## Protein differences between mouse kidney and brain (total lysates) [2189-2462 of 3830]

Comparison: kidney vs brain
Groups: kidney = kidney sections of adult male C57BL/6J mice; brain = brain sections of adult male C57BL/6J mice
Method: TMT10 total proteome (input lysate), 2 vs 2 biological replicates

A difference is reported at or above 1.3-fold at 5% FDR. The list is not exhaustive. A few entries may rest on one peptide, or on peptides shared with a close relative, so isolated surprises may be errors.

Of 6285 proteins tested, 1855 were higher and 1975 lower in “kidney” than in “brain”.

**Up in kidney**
Oxct1 – Succinyl-CoA:3-ketoacid coenzyme A transferase 1, mitochondrial  2.1-fold
Cdk6 – Cyclin-dependent kinase 6  2.1-fold
Ech1 – Delta(3,5)-Delta(2,4)-dienoyl-CoA isomerase, mitochondrial  2.1-fold
Scaf11 – Protein Scaf11  2.1-fold
Tns3 – Tensin-3  2.1-fold
Bmp2k – BMP-2-inducible protein kinase  2.1-fold
Hacl1 – 2-hydroxyacyl-CoA lyase 1  2.1-fold
Ttf2 – Transcription termination factor 2  2.1-fold
Ttr – Transthyretin  2.1-fold
Slc15a2 – Solute carrier family 15 member 2  2.1-fold
Hsd3b1 – 3 beta-hydroxysteroid dehydrogenase/Delta 5-->4-isomerase type 1  2.1-fold
Pzp – Pregnancy zone protein  2.1-fold
P18528 – Ig heavy chain V region 6.96  2.1-fold
Pbld2 – Phenazine biosynthesis-like domain-containing protein 2  2.1-fold
Ttc36 – Tetratricopeptide repeat protein 36  2.1-fold
Tm9sf3 – Transmembrane 9 superfamily member 3  2.1-fold
Pgm2 – Phosphopentomutase  2.1-fold
Rpl26 – Large ribosomal subunit protein uL24  2.1-fold
Klhdc4 – Kelch domain-containing protein 4  2.1-fold
Ctnnd1 – Catenin delta-1  2.1-fold
Prpf40a – Pre-mRNA-processing factor 40 homolog A  2.1-fold
Man2b1 – Lysosomal alpha-mannosidase  2.1-fold
Kat7 – Histone acetyltransferase KAT7  2.1-fold
Hspd1 – 60 kDa heat shock protein, mitochondrial  2.1-fold
Tm9sf1 – Transmembrane 9 superfamily member  2.1-fold
Svil – Supervillin  2.1-fold
Chd3 – Protein Chd3  2.1-fold
Atox1 – Copper transport protein ATOX1  2.1-fold
Dhrs7l – Dehydrogenase/reductase 7 like 1  2.1-fold
Serping1 – Plasma protease C1 inhibitor  2.1-fold
Paf1 – RNA polymerase II-associated factor 1 homolog  2.1-fold
Derl1 – Derlin-1  2.1-fold
Sgpl1 – Sphingosine-1-phosphate lyase 1  2.1-fold
Mrps15 – Small ribosomal subunit protein uS15m  2.1-fold
Kri1 – Protein KRI1 homolog  2.1-fold
Brd2 – Bromodomain-containing protein 2  2.1-fold
Pank2 – Pantothenate kinase 2, mitochondrial  2.1-fold
Oxsm – 3-oxoacyl-[acyl-carrier-protein] synthase, mitochondrial  2.1-fold
BC089597 – Cis-retinol/3alpha hydroxysterol short-chain dehydrogenase-like protein  2.1-fold
Prdx1 – Peroxiredoxin-1  2.1-fold
Mbl1 – Mannose-binding protein A  2-fold
Dnajc2 – DnaJ homolog subfamily C member 2  2-fold
Acsl1 – Long-chain-fatty-acid--CoA ligase 1  2-fold
Kcnj16 – Inward rectifier potassium channel 16  2-fold
Kif13b – Protein Kif13b  2-fold
Dennd2b – DENN domain-containing protein 2B  2-fold
Casp9 – Caspase-9  2-fold
Tspan14 – Tetraspanin-14  2-fold
A0A075B5X8 – Protein Ighv8-12  2-fold
Stx2 – Syntaxin-2  2-fold
Tmem168 – RIKEN cDNA 8430437G11, isoform CRA_b  2-fold
Ralb – Ras-related protein Ral-B  2-fold
D3YYL7 – Protein Gm10126  2-fold
Clec4g – C-type lectin domain family 4 member G  2-fold
Gtpbp6 – Putative GTP-binding protein 6  2-fold
Acat2 – Acetyl-CoA acetyltransferase, cytosolic  2-fold
Oxnad1 – Oxidoreductase NAD-binding domain-containing protein 1  2-fold
Poldip2 – Polymerase delta-interacting protein 2  2-fold
Tmem19 – Transmembrane protein 19  2-fold
Slc15a4 – Solute carrier family 15 member 4  2-fold
Galnt11 – Polypeptide N-acetylgalactosaminyltransferase 11  2-fold
Rdh7 – Retinol dehydrogenase 7  2-fold
Eci2 – Enoyl-CoA delta isomerase 2, mitochondrial  2-fold
Abracl – Costars family protein ABRACL  2-fold
Aga – Aspartylglucosaminidase  2-fold
Ndufb11 – NADH dehydrogenase [ubiquinone] 1 beta subcomplex subunit 11, mitochondrial  2-fold
Taco1 – Translational activator of cytochrome c oxidase 1  2-fold
Tst – Thiosulfate sulfurtransferase  2-fold
Xrcc5 – X-ray repair cross-complementing protein 5  2-fold
Letmd1 – LETM1 domain-containing protein 1  2-fold
Luc7l2 – Putative RNA-binding protein Luc7-like 2  2-fold
C1galt1c1 – C1GALT1-specific chaperone 1  2-fold
Nfic – Nuclear factor 1 C-type  2-fold
Dpys – Dihydropyrimidinase  2-fold
Astn2 – Astrotactin-2  2-fold
Sod1 – Superoxide dismutase [Cu-Zn]  2-fold
Rps6 – Small ribosomal subunit protein eS6  2-fold
Fahd2a – Oxaloacetate tautomerase Fahd2a, mitochondrial  2-fold
Coq8a – Atypical kinase COQ8A, mitochondrial  2-fold
Rps2 – Small ribosomal subunit protein uS5  2-fold
Gpam – Glycerol-3-phosphate acyltransferase 1, mitochondrial  2-fold
Depdc7 – DEP domain-containing protein 7  2-fold
Pdlim5 – PDZ and LIM domain protein 5  2-fold
Mrps17 – Small ribosomal subunit protein uS17m  2-fold
Slco2b1 – Solute carrier organic anion transporter family member  2-fold
Igkv5-39 – Protein Igkv5-39  2-fold
Scrib – Protein scribble homolog  2-fold
Sec11a – Signal peptidase complex catalytic subunit SEC11  2-fold
Cox7b – Cytochrome c oxidase subunit 7B, mitochondrial  2-fold
Ctbs – Di-N-acetylchitobiase  2-fold
Prcp – Lysosomal Pro-X carboxypeptidase  2-fold
Hsd17b10 – 3-hydroxyacyl-CoA dehydrogenase type-2  2-fold
Cutc – Copper homeostasis protein cutC homolog  2-fold
Ccdc124 – Coiled-coil domain-containing protein 124  2-fold
Inpp5b – Type II inositol 1,4,5-trisphosphate 5-phosphatase  2-fold
Adipoq – Adiponectin  2-fold
Impa2 – Inositol (Myo)-1(Or 4)-monophosphatase 2, isoform CRA_b  2-fold
Tmtc3 – Transmembrane and TPR repeat-containing protein 3  2-fold
Mrpl37 – Large ribosomal subunit protein mL37  2-fold
Lrrk2 – Leucine-rich repeat serine/threonine-protein kinase 2  2-fold
C6 – Complement component C6  2-fold
Sri – Sorcin  2-fold
Cpb2 – Carboxypeptidase B2  2-fold
Cyp2a5 – Cytochrome P450 2A5  2-fold
Prpf38a – Pre-mRNA-splicing factor 38A  2-fold
Snrnp70 – U1 small nuclear ribonucleoprotein 70 kDa  2-fold
Ogdh – 2-oxoglutarate dehydrogenase complex component E1  2-fold
Acot2 – Acyl-coenzyme A thioesterase 2, mitochondrial  2-fold
Grsf1 – G-rich sequence factor 1  2-fold
Whsc1l1 – Histone-lysine N-methyltransferase NSD3  2-fold
Tm7sf3 – Transmembrane 7 superfamily member 3  2-fold
Romo1 – Reactive oxygen species modulator 1  2-fold
Rpl27a – Large ribosomal subunit protein uL15  2-fold
Mpst – 3-mercaptopyruvate sulfurtransferase  2-fold
Taf15 – Protein Taf15  2-fold
H2-D1 – H-2 class I histocompatibility antigen, D-B alpha chain  2-fold
Hibch – 3-hydroxyisobutyryl-CoA hydrolase, mitochondrial  2-fold
Ap1ar – AP1AR  2-fold
Prdx4 – Peroxiredoxin-4  2-fold
Nhsl2 – NHS-like protein 2  2-fold
Psme4 – Proteasome activator complex subunit 4  2-fold
Rab3ip – Rab-3A-interacting protein  2-fold
Sdc2 – Syndecan-2  2-fold
Nubpl – Iron-sulfur cluster transfer protein NUBPL  2-fold
Alas1 – 5-aminolevulinate synthase  2-fold
Gopc – Golgi-associated PDZ and coiled-coil motif-containing protein  2-fold
Stt3b – Dolichyl-diphosphooligosaccharide--protein glycosyltransferase subunit STT3B  2-fold
Galk1 – Galactokinase  2-fold
Mecr – Enoyl-[acyl-carrier-protein] reductase, mitochondrial  2-fold
Tmem160 – Transmembrane protein 160  1.9-fold
Acaa1a – 3-ketoacyl-CoA thiolase A, peroxisomal  1.9-fold
Rai14 – Ankycorbin  1.9-fold
Acp6 – Lysophosphatidic acid phosphatase type 6  1.9-fold
Sypl1 – Synaptophysin-like protein 1  1.9-fold
Acat1 – Acetyl-CoA acetyltransferase, mitochondrial  1.9-fold
Slc7a6os – Probable RNA polymerase II nuclear localization protein SLC7A6OS  1.9-fold
Sec62 – Translocation protein SEC62  1.9-fold

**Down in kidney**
Cdh11 – Cadherin-11  2.6-fold
Armc6 – Armadillo repeat-containing protein 6  2.6-fold
Kifbp – KIF-binding protein  2.6-fold
Gba2 – Non-lysosomal glucosylceramidase  2.6-fold
Stx12 – Syntaxin-12  2.6-fold
Sms – Spermine synthase  2.6-fold
Robo2 – Roundabout homolog 2  2.6-fold
Adar – Double-stranded RNA-specific adenosine deaminase  2.6-fold
Arhgap23 – Rho GTPase-activating protein 23  2.6-fold
Srr – Serine racemase  2.6-fold
Rab3gap2 – Rab3 GTPase-activating protein non-catalytic subunit  2.6-fold
Rhobtb2 – Rho-related BTB domain-containing protein 2  2.6-fold
Sort1 – Sortilin  2.6-fold
Ache – Acetylcholinesterase  2.6-fold
Actr1a – Alpha-centractin  2.5-fold
Mcu – Calcium uniporter protein, mitochondrial  2.5-fold
Thnsl1 – Threonine synthase-like 1  2.5-fold
Elac1 – Zinc phosphodiesterase ELAC protein 1  2.5-fold
Gna12 – Guanine nucleotide-binding protein subunit alpha-12  2.5-fold
Ppp3cb – Serine/threonine-protein phosphatase  2.5-fold
Ttc5 – Tetratricopeptide repeat protein 5  2.5-fold
Hk2 – Hexokinase-2  2.5-fold
Akt1 – RAC-alpha serine/threonine-protein kinase  2.5-fold
Wdr45 – WD repeat domain phosphoinositide-interacting protein 4  2.5-fold
Dip2c – Dip2c protein  2.5-fold
Ppp1r7 – Protein phosphatase 1 regulatory subunit 7  2.5-fold
Prkag2 – 5'-AMP-activated protein kinase subunit gamma-2  2.5-fold
Ppp2r2d – Serine/threonine-protein phosphatase 2A 55 kDa regulatory subunit B delta isoform  2.5-fold
Cntn6 – Contactin-6  2.5-fold
Dgkg – Diacylglycerol kinase  2.5-fold
Sptan1 – Spectrin alpha chain, non-erythrocytic 1  2.5-fold
Itfg1 – T-cell immunomodulatory protein  2.5-fold
Gm15800 – Protein Gm15800  2.5-fold
Cyth1 – Cytohesin-1  2.5-fold
Get4 – Golgi to ER traffic protein 4 homolog  2.5-fold
Rnf157 – RING finger protein 157  2.5-fold
Tmem151a – Transmembrane protein 151A  2.5-fold
Serinc1 – Axotomy induced glycoprotein 2  2.5-fold
Pip5k1a – Phosphatidylinositol 4-phosphate 5-kinase type-1 alpha  2.5-fold
Rasgrf1 – RAS protein-specific guanine nucleotide-releasing factor 1  2.5-fold
Fry – Protein furry homolog  2.5-fold
Cc2d1a – Coiled-coil and C2 domain-containing protein 1A  2.5-fold
Gmfb – Glia maturation factor beta  2.5-fold
Gls – Glutaminase kidney isoform, mitochondrial  2.5-fold
Mff – Mitochondrial fission factor  2.5-fold
Trim32 – E3 ubiquitin-protein ligase TRIM32  2.5-fold
Plec – Plectin  2.5-fold
Il1rap – Interleukin-1 receptor accessory protein  2.5-fold
Ark2n – Protein ARK2N  2.5-fold
Man2a2 – Alpha-mannosidase 2x  2.5-fold
Gucy1a2 – Protein Gucy1a2  2.5-fold
Stam – Signal transducing adapter molecule 1  2.5-fold
Trappc11 – Trafficking protein particle complex subunit 11  2.5-fold
Myef2 – Myelin expression factor 2  2.5-fold
Cacna1b – Voltage-dependent N-type calcium channel subunit alpha-1B  2.5-fold
Taok1 – non-specific serine/threonine protein kinase  2.5-fold
Sema7a – Semaphorin-7A  2.5-fold
Stxbp6 – Syntaxin-binding protein 6  2.5-fold
Rab12 – Ras-related protein Rab-12  2.5-fold
Actr10 – Actin-related protein 10  2.5-fold
Eif5a2 – Eukaryotic translation initiation factor 5A-2  2.5-fold
Hsph1 – Heat shock protein 105 kDa  2.5-fold
Ogdhl – Protein Ogdhl  2.5-fold
Abcb1a – ATP-dependent translocase ABCB1  2.5-fold
Dnajb6 – DnaJ homolog subfamily B member 6  2.5-fold
Fmn2 – Formin-2  2.5-fold
Endod1 – Endonuclease domain-containing 1 protein  2.5-fold
Cdc27 – Cell division cycle protein 27 homolog  2.5-fold
Pld2 – Phospholipase D2  2.5-fold
Gnai1 – Guanine nucleotide-binding protein G(i) subunit alpha-1  2.5-fold
Tmem65 – Transmembrane protein 65  2.5-fold
Sept1 – Septin-1  2.5-fold
Itih3 – Inter-alpha-trypsin inhibitor heavy chain H3  2.5-fold
Crlf3 – Cytokine receptor-like factor 3  2.5-fold
Mpz – Myelin protein P0  2.4-fold
Skp1 – MCG3634, isoform CRA_b  2.4-fold
Snrk – SNF-related serine/threonine-protein kinase  2.4-fold
Glipr2 – Golgi-associated plant pathogenesis-related protein 1  2.4-fold
Uox – Uricase  2.4-fold
Abhd6 – Monoacylglycerol lipase ABHD6  2.4-fold
Lnpk – Endoplasmic reticulum junction formation protein lunapark  2.4-fold
Vcpip1 – Deubiquitinating protein VCIP135  2.4-fold
Cdc42ep4 – Cdc42 effector protein 4  2.4-fold
Glmn – Glomulin  2.4-fold
Svip – Small VCP/p97-interacting protein  2.4-fold
Got1 – Aspartate aminotransferase, cytoplasmic  2.4-fold
Ppp5c – Serine/threonine-protein phosphatase  2.4-fold
Gjb1 – Gap junction beta-1 protein  2.4-fold
Ccdc88a – Girdin  2.4-fold
Fbll1 – RNA 2'-O-methyltransferase FBLL1  2.4-fold
Ranbp1 – Ran-specific GTPase-activating protein  2.4-fold
Ampd2 – AMP deaminase 2  2.4-fold
Flot1 – Flotillin-1  2.4-fold
Ola1 – Obg-like ATPase 1  2.4-fold
Usp25 – Ubiquitin carboxyl-terminal hydrolase 25  2.4-fold
Ank1 – Ankyrin-1  2.4-fold
Dact3 – Dapper homolog 3  2.4-fold
Rasal2 – Protein Rasal2  2.4-fold
Mettl3 – N6-adenosine-methyltransferase subunit METTL3  2.4-fold
Ddhd2 – Triacylglycerol hydrolase DDHD2  2.4-fold
Gps1 – COP9 signalosome complex subunit 1  2.4-fold
Cltb – Clathrin light chain B  2.4-fold
Nmral1 – NmrA-like family domain-containing protein 1  2.4-fold
Hdac11 – Histone deacetylase 11  2.4-fold
Ap2a2 – AP-2 complex subunit alpha-2  2.4-fold
Aifm3 – Apoptosis-inducing factor 3  2.4-fold
Eps15l1 – Epidermal growth factor receptor substrate 15-like 1  2.4-fold
Actn2 – Alpha-actinin-2  2.4-fold
Snx19 – Sorting nexin-19  2.4-fold
Cdc42bpa – Serine/threonine-protein kinase MRCK alpha  2.4-fold
Lrp1 – Low density lipoprotein receptor-related protein 1  2.4-fold
Apc – Adenomatosis polyposis coli  2.4-fold
Clip2 – CAP-Gly domain-containing linker protein 2  2.4-fold
Kif3b – Kinesin-like protein  2.4-fold
Atp2a3 – Calcium-transporting ATPase  2.4-fold
Ubfd1 – Ubiquitin domain-containing protein UBFD1  2.4-fold
Scaper – Protein Scaper  2.4-fold
Pycr2 – Pyrroline-5-carboxylate reductase  2.4-fold
Ptprd – Receptor-type tyrosine-protein phosphatase delta  2.4-fold
Magi2 – Membrane-associated guanylate kinase, WW and PDZ domain-containing protein 2  2.4-fold
Ppp6r2 – SAPS domain family, member 2, isoform CRA_a  2.4-fold
Impa1 – Inositol (Myo)-1(Or 4)-monophosphatase 1  2.4-fold
Tpp2 – Tripeptidyl-peptidase 2  2.4-fold
Arpc1a – Actin-related protein 2/3 complex subunit 1A  2.4-fold
Ttc39b – Tetratricopeptide repeat protein 39B  2.4-fold
Stk39 – STE20/SPS1-related proline-alanine-rich protein kinase  2.4-fold
Aldh1a2 – Retinal dehydrogenase 2  2.4-fold
Pgam5 – Serine/threonine-protein phosphatase PGAM5, mitochondrial  2.3-fold
Hdgfl3 – Hepatoma-derived growth factor-related protein 3  2.3-fold
Tmem56 – Transmembrane protein 56  2.3-fold
Wdr44 – WD repeat-containing protein 44  2.3-fold
Pura – Transcriptional activator protein Pur-alpha  2.3-fold
Fnbp1 – Formin-binding protein 1  2.3-fold
Pdpk1 – 3-phosphoinositide-dependent protein kinase 1  2.3-fold
Rps6kc1 – Ribosomal protein S6 kinase delta-1  2.3-fold
Sfxn3 – Sideroflexin-3  2.3-fold
Tubgcp2 – Gamma-tubulin complex component 2  2.3-fold